recA Protein RecA in Bordetella pertussis

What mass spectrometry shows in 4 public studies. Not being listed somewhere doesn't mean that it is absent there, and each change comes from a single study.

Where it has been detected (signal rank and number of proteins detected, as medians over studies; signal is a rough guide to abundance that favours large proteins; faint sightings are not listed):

- cultured cells — rank 220 of 1500 (4 studies, 220 to 240)

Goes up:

- iron-depleted vs iron-replete medium, wild type, in Bordetella pertussis Tohama I cultured in Steiner-Scholte medium: 1.6× (n=4)
- iron-depleted vs iron-replete medium, hfq mutant, in Bordetella pertussis Tohama I cultured in Steiner-Scholte medium: 1.7× (n=4)

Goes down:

- JN1 rplN 5'-UTR mutant vs wild type, in TCA-precipitated culture supernatant of Bordetella pertussis Tohama I grown in Stainer-Scholte medium: 1.9× (n=3)